Title: Bos taurus Q7M2Y2 (Tumor-specific transplantation antigen P198 homolog p23)

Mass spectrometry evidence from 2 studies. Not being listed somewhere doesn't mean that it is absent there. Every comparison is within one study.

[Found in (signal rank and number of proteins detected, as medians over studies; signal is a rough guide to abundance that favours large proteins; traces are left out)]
MDBK cells | rank 180 of 3100 (1 study)
MDBK cells (Bos taurus with Caprine alphaherpesvirus 1) | rank 200 of 3100 (1 study)
endometrial epithelial cells | rank 370 of 1700 (1 study)